Ras modification protein ERF4 (Dmel\CG5447), Drosophila melanogaster

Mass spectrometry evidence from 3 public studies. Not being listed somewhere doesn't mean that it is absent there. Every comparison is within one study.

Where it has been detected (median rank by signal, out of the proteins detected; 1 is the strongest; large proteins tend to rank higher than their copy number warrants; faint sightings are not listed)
  prepupa [rank 3300 of 6900 (1 study)]

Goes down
  dissected guts of adult male Drosophila melanogaster; P. entomophila infection (16 h) vs uninfected: 1.6x (n=5)
  dissected guts of adult female Drosophila melanogaster; P. entomophila infection (16 h) vs uninfected: 3x (n=5)

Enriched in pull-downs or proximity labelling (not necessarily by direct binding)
  anti-GFP pull-downs from Drosophila S2 cells vs anti-GFP pull-downs from Drosophila S2 cells expressing GFP; detour:GFP pull-down vs GFP alone: quantified only in detour:GFP (n=3)